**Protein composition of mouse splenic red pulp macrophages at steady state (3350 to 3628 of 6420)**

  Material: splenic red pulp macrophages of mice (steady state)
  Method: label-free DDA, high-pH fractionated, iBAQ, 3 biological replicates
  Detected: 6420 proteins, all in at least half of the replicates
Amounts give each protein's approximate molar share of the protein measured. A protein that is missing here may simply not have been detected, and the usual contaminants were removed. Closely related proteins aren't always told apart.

  Eif2b5: 7.2 ppm
  Mgat2: 7.2 ppm
  Fbxl20: 7.2 ppm
  Ddx41: 7.1 ppm
  Stub1: 7.1 ppm
  Nifk: 7.1 ppm
  Tmem168: 7.1 ppm
  Sec23ip: 7.1 ppm
  Armc8: 7.1 ppm
  Ptpn23: 7.1 ppm
  Tle3: 7.1 ppm
  Trappc8: 7.1 ppm
  Dynlt1: 7.1 ppm
  Clpb: 7.1 ppm
  Pes1: 7.1 ppm
  Vps41: 7 ppm
  Cstf3: 7 ppm
  Psat1: 7 ppm
  Arfgef2: 7 ppm
  Rnaseh2b: 7 ppm
  Nek9: 7 ppm
  Arhgap15: 7 ppm
  Rabl6: 7 ppm
  Tom1: 7 ppm
  Tapt1: 7 ppm
  9930111J21Rik1: 7 ppm
  Iglc2/Iglc3: 7 ppm
  Add3: 7 ppm
  Tifa: 7 ppm
  Tex10: 7 ppm
  Jagn1: 7 ppm
  Pex16: 7 ppm
  Dync1li2: 7 ppm
  Sipa1: 6.9 ppm
  Nop16: 6.9 ppm
  Mgat1: 6.9 ppm
  Ilkap: 6.9 ppm
  Rfc3: 6.9 ppm
  Rars2: 6.9 ppm
  Hexim1: 6.9 ppm
  Rnf170: 6.9 ppm
  Ndufaf4: 6.9 ppm
  Cdc42ep2: 6.9 ppm
  Pfdn4: 6.9 ppm
  Lyar: 6.9 ppm
  Cyp51a1: 6.9 ppm
  Elp1: 6.9 ppm
  Mroh1: 6.9 ppm
  Ppp1r12a: 6.9 ppm
  Dlgap4: 6.9 ppm
  Ap1s1: 6.9 ppm
  Rmnd1: 6.9 ppm
  Entpd6: 6.9 ppm
  Tmem120a: 6.9 ppm
  Cul2: 6.9 ppm
  Pofut1: 6.8 ppm
  Med8: 6.8 ppm
  Gbf1: 6.8 ppm
  Coq5: 6.8 ppm
  Mcat: 6.8 ppm
  Mtmr9: 6.8 ppm
  Scyl2: 6.8 ppm
  Ecpas: 6.8 ppm
  Ybx3: 6.8 ppm
  Plekhf1: 6.8 ppm
  Rin3: 6.8 ppm
  Papola: 6.8 ppm
  Usp15: 6.8 ppm
  C6: 6.8 ppm
  Qprt: 6.8 ppm
  Scfd2: 6.7 ppm
  Cpsf7: 6.7 ppm
  Bcs1l: 6.7 ppm
  Steap3: 6.7 ppm
  Snrnp27: 6.7 ppm
  Maoa: 6.7 ppm
  Ubac2: 6.7 ppm
  Arsk: 6.7 ppm
  Ppme1: 6.7 ppm
  Abcg1: 6.7 ppm
  Exoc6: 6.7 ppm
  Trmt2a: 6.7 ppm
  Lmf1: 6.7 ppm
  Il4i1: 6.7 ppm
  Chid1: 6.7 ppm
  Paf1: 6.6 ppm
  Pelp1: 6.6 ppm
  Wdr48: 6.6 ppm
  Ube2v2: 6.6 ppm
  Wdr37: 6.6 ppm
  Bmp2k: 6.6 ppm
  Kras: 6.6 ppm
  Sqstm1: 6.6 ppm
  Tbpl1: 6.6 ppm
  Cnot3: 6.6 ppm
  Rgs14: 6.6 ppm
  Commd6: 6.6 ppm
  Mrpl48: 6.6 ppm
  Spag7: 6.6 ppm
  Ube2q1: 6.6 ppm
  Map4: 6.6 ppm
  Kdm1a: 6.5 ppm
  Eng: 6.5 ppm
  Nif3l1: 6.5 ppm
  Kcnab2: 6.5 ppm
  Chkb: 6.5 ppm
  Ei24: 6.5 ppm
  Coq7: 6.5 ppm
  Rhob: 6.5 ppm, found in 2 of 3
  Mrps34: 6.5 ppm
  Rap1gap2: 6.5 ppm
  Trim21: 6.5 ppm
  Fahd1: 6.5 ppm
  Med20: 6.5 ppm
  Uvrag: 6.4 ppm
  Micu2: 6.4 ppm
  Ckap5: 6.4 ppm
  Impact: 6.4 ppm
  Nxpe4: 6.4 ppm
  Txndc9: 6.4 ppm
  Tmem126b: 6.4 ppm
  Tmem9b: 6.4 ppm
  Paxbp1: 6.4 ppm
  Rcor1: 6.4 ppm
  Nop9: 6.4 ppm
  Slc25a36/Slc25a33: 6.4 ppm
  Oasl1: 6.4 ppm
  Hspbp1: 6.4 ppm
  Vav3: 6.4 ppm
  Septin1: 6.4 ppm
  Slc25a51: 6.4 ppm
  Selenoo: 6.4 ppm
  Ecm1: 6.4 ppm
  Rnf7: 6.4 ppm
  Lrrc8c: 6.4 ppm
  Dennd6a: 6.4 ppm
  Dimt1: 6.4 ppm
  Nfatc2: 6.3 ppm
  Sirpb1a: 6.3 ppm
  Fam3a/Fam3d: 6.3 ppm
  Cwc15: 6.3 ppm
  Mpi: 6.3 ppm
  Itga6: 6.3 ppm
  Elmod2: 6.3 ppm
  Ppp2r5d: 6.3 ppm
  Zfand6: 6.3 ppm
  Ogfr: 6.3 ppm
  Rab3gap1: 6.3 ppm
  Cox15: 6.3 ppm
  Ppat: 6.3 ppm
  Ank1: 6.3 ppm
  Ccdc12: 6.3 ppm
  Utp6: 6.2 ppm
  Efemp1: 6.2 ppm
  Pex3: 6.2 ppm
  Q9D7E4 – UPF0449 protein C19orf25 homolog: 6.2 ppm
  Exoc1: 6.2 ppm
  Agfg1: 6.2 ppm
  Gatad2a: 6.2 ppm
  Ktn1: 6.2 ppm
  Nemf: 6.2 ppm
  Ttll12: 6.2 ppm
  Ccs: 6.2 ppm
  Ppp4r3a: 6.2 ppm
  Nup50: 6.2 ppm
  Llph: 6.2 ppm
  Abca9: 6.2 ppm
  Dock7: 6.2 ppm
  Cpsf1: 6.2 ppm
  Plxna1: 6.2 ppm
  Them6: 6.2 ppm
  Hint3: 6.2 ppm
  Fam177a1: 6.2 ppm
  Rcn1: 6.2 ppm
  Supt6h: 6.2 ppm
  Slc28a2: 6.1 ppm
  Kmo: 6.1 ppm
  Smap: 6.1 ppm
  Gnl3: 6.1 ppm
  Plin3: 6.1 ppm
  Atrx: 6.1 ppm
  Mtif2: 6.1 ppm
  Tmem268: 6.1 ppm
  Uqcc2: 6.1 ppm
  Lrch3: 6.1 ppm
  Rbm26: 6.1 ppm
  Mrps6: 6.1 ppm
  Dnajb4: 6.1 ppm
  Trmt10c: 6.1 ppm
  Vcpip1: 6.1 ppm
  Rab12: 6.1 ppm
  Tp53rkb: 6.1 ppm
  Eml3: 6 ppm
  Ddx47: 6 ppm
  Mrpl49: 6 ppm
  Pcyt2: 6 ppm
  Mrps9: 6 ppm
  Epb41l1: 6 ppm
  Mrpl17: 6 ppm
  Arid2: 6 ppm
  Apobec3: 6 ppm
  Col6a3: 6 ppm
  Luc7l: 6 ppm
  Map3k3: 6 ppm
  Grap2: 6 ppm
  Ap1g2: 6 ppm
  Emg1: 6 ppm
  Usp19: 6 ppm
  Ifnar2: 6 ppm
  Gcn1: 6 ppm
  Nvl: 6 ppm
  Rnf20: 6 ppm
  Nudt14: 6 ppm
  Cd302: 6 ppm
  Sars2: 6 ppm
  Lipo1: 6 ppm
  Nubp1: 6 ppm
  Dock4: 6 ppm
  Mrpl38: 6 ppm
  Arpp19: 6 ppm
  Ube2e3: 6 ppm, found in 2 of 3
  Rfc5: 5.9 ppm
  Cggbp1: 5.9 ppm
  Parn: 5.9 ppm
  Tifab: 5.9 ppm
  Rap2a: 5.9 ppm
  Itpr3: 5.9 ppm
  Brd4: 5.9 ppm
  Irf9: 5.9 ppm
  Coq4: 5.9 ppm
  Xpnpep1: 5.9 ppm
  Mindy2: 5.9 ppm
  Ubr4: 5.9 ppm
  Arln: 5.9 ppm
  Cd300ld3: 5.9 ppm
  Diaph1: 5.9 ppm
  Calhm2: 5.8 ppm
  Ppp3cb: 5.8 ppm
  Appl1: 5.8 ppm
  Surf1: 5.8 ppm
  Wdr13: 5.8 ppm
  Cdkn2aip: 5.8 ppm
  Cetn2: 5.8 ppm
  Rhbdf2: 5.8 ppm
  Abcf2: 5.8 ppm
  Impa2: 5.8 ppm
  Otud6b: 5.8 ppm
  Mvd: 5.8 ppm
  Smarca2: 5.8 ppm
  Qtrt1: 5.8 ppm
  Rufy3: 5.7 ppm
  Cdv3: 5.7 ppm
  Zbp1: 5.7 ppm
  Tspan31: 5.7 ppm
  Nudt8: 5.7 ppm
  Stx18: 5.7 ppm
  Sec24b: 5.7 ppm
  Atxn2l: 5.7 ppm
  Ppp1r12c: 5.7 ppm
  Pacs1: 5.7 ppm
  Cd22: 5.7 ppm
  Max: 5.7 ppm
  Cars1: 5.7 ppm
  Eral1: 5.7 ppm, found in 2 of 3
  Spn: 5.7 ppm
  Rtf1: 5.7 ppm
  Exoc8: 5.7 ppm
  Dnajb14: 5.6 ppm
  Rab3gap2: 5.6 ppm
  Ttc7a: 5.6 ppm
  Morf4l1: 5.6 ppm
  Ndufv3: 5.6 ppm
  Kcna2: 5.6 ppm
  Dnajc2: 5.6 ppm
  Stam: 5.6 ppm
  Vps52: 5.6 ppm
  Cdk6: 5.6 ppm
  Med21: 5.6 ppm
  Traf3ip3: 5.6 ppm